== Auxilin-like clathrin uncoating factor SWA2 (SWA2), Saccharomyces cerevisiae ==

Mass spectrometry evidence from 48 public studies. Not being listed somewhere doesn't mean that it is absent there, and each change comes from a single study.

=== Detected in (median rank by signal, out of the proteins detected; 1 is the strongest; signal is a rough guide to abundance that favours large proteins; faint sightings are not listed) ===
• colonies | rank 1300 of 2500 (1 study)
• cultured cells | rank 1900 of 3600 (42 studies, middle half 1600 to 2200)

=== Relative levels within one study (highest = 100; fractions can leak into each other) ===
• fractions of cultured cells: 30 kDa filter retentate 100, 50 kDa filter retentate 68, 100 kDa filter retentate 49
• fractions of cultured cells: 78,000 g pellet 100, cytosol 62, 24,000 g pellet 28, 12,000 g pellet 17, down to 1,000 g pellet 7

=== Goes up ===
• wild-type Saccharomyces cerevisiae cells grown in SCD medium | tunicamycin (4 h) vs untreated | 2.6-fold (n=4)
• wild-type Saccharomyces cerevisiae cells grown in SCD medium | tunicamycin (2 h) vs untreated | 1.6-fold (n=4)
• wild-type Saccharomyces cerevisiae cells grown in SCD medium | tunicamycin (4 h) vs untreated, in rpn4 deletion cells | 1.9-fold (n=4)
• soluble fraction of Saccharomyces cerevisiae cultures | 42 °C for 30 min then recovery at 25 °C vs 25 °C | 1.6-fold (n=3)
• Saccharomyces cerevisiae cells | 42 °C for 60 min vs 25 °C, Hsf1-depleted Msn2/4-deleted cells | 6.7-fold (n=3)
• Saccharomyces cerevisiae cells | 37 °C for 60 min vs 25 °C, Hsf1-depleted Msn2/4-deleted cells | 2.3-fold (n=3)
• Saccharomyces cerevisiae cells | Hsf1 depletion with Msn2/Msn4 deletion vs wild type, at 37 °C for 60 min | 4.2-fold (n=3)
• Saccharomyces cerevisiae anchor-away strain cells | 42 °C for 30 min vs 25 °C, Hsf1-depleted Msn2/4-deleted cells | 4.4-fold (n=3)
• Saccharomyces cerevisiae anchor-away strain cells | Hsf1 depletion with Msn2/Msn4 deletion vs control strain, at 42 °C for 30 min | 2.3-fold (n=3)
• whole-cell homogenate of Saccharomyces cerevisiae (strain SSY122) cells grown in SCD medium | 8 mM DTT (2 h) vs untreated | 7-fold (n=3)
• whole-cell homogenate of Saccharomyces cerevisiae (strain SSY122) cells grown in SCD medium | 2 ug/ml tunicamycin (3 h) vs untreated | 5.9-fold (n=3)
• haploid Saccharomyces cerevisiae cells grown in SCD medium | prior heat shock vs no heat shock, 1 h glucose starvation | 1.5-fold (n=4)

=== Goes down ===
• Saccharomyces cerevisiae cells | ethanol vs glucose as carbon source, wild type | 1.6-fold (n=4)

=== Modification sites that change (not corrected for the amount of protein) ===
• S264 phosphorylation (Q06677): Saccharomyces cerevisiae cells grown in SD medium | 8 days of starvation vs exponential growth, both untreated | 6.1-fold higher (n=3)
• S31 phosphorylation (Q06677): Saccharomyces cerevisiae cells grown in synthetic dextrose complete medium | rim15 deletion vs wild type, both treated with rapamycin for 1 h | 2.1-fold lower (n=3)
• S311 phosphorylation (Q06677): Saccharomyces cerevisiae cells grown in SD medium | 8 days of starvation vs exponential growth, both untreated | quantified only in day 8 untreated (n=3)
• S312 phosphorylation (Q06677): Saccharomyces cerevisiae cells grown in SD medium | 8 days of starvation vs exponential growth, both untreated | quantified only in day 8 untreated (n=3)
• S333 phosphorylation (Q06677): Saccharomyces cerevisiae cells grown in synthetic dextrose complete medium | rapamycin for 1 h vs untreated, in npr1 deletion cells | 1.5-fold higher (n=3)
• S48 phosphorylation (Q06677): Saccharomyces cerevisiae cells grown in SD medium | 8 days of starvation vs exponential growth, both untreated | quantified only in day 8 untreated (n=3)
• S52 phosphorylation (Q06677): Saccharomyces cerevisiae cells grown in SD medium | 8 days of starvation vs exponential growth, both untreated | 8-fold higher (n=3)
• S548 phosphorylation (Q06677): Saccharomyces cerevisiae cells grown in SD medium | 8 days of starvation vs exponential growth, both untreated | quantified only in day 8 untreated (n=3)
• T77 phosphorylation (Q06677): Saccharomyces cerevisiae wild-type cells grown in synthetic dextrose complete medium | nitrogen starvation vs exponential growth, wild type | 7-fold higher (n=6)
• T81 phosphorylation (Q06677): Saccharomyces cerevisiae wild-type cells grown in synthetic dextrose complete medium | nitrogen starvation vs exponential growth, wild type | 7.8-fold higher (n=6)